# Leucine carboxyl methyltransferase 1 (lcmt-1) in Caenorhabditis elegans

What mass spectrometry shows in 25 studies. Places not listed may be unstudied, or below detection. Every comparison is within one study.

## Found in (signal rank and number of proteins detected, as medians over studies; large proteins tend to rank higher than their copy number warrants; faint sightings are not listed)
* embryo [no. 730 of 1900 (1 study)]
* gravid adult [no. 980 of 3400 (1 study)]
* whole animal [no. 1200 of 4700 (4 studies, 1000 to 1800)]
* L4 larva [no. 1500 of 6000 (1 study)]
* dauer larva [no. 1100 of 3100 (1 study)]
* young adult [no. 1500 of 5200 (2 studies, 970 to 2100)]
* larva [no. 1300 of 3300 (1 study)]
* whole body [no. 2100 of 5100 (7 studies, 820 to 3300)]
* whole organism [no. 2000 of 4100 (6 studies, 1100 to 2800)]
* gonad [no. 1600 of 2500 (1 study)]
* intestine [no. 1500 of 2200 (1 study)]

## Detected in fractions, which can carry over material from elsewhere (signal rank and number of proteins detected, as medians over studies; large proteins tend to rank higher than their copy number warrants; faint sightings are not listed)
* whole-animal lysate, soluble fraction [no. 880 of 4000 (1 study)]
* whole animal, insoluble fraction [no. 990 of 3900 (1 study)]
* L4 larva, mitochondria [no. 1800 of 5900 (1 study)]

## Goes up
* soluble fraction of lysate from non-synchronized hsp-17 deletion Caenorhabditis elegans heated at 37 °C | added Sip1 vs no added chaperone | 1.5× (n=4)
* whole adult Caenorhabditis elegans worms fed E. coli HT115 | tif-1A RNAi vs control RNAi at adult day 12 | 1.5× (n=5)

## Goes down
* whole adult Caenorhabditis elegans worms fed E. coli HT115 | adult day 12 vs adult day 2, both control RNAi | 1.6× (n=5)

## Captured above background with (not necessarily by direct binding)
* immunoprecipitates from wild-type Caenorhabditis elegans at day 5 of adulthood | anti-Lys48-linked polyubiquitin IP vs anti-FLAG control IP | quantified only in K48 polyUb IP (n=3)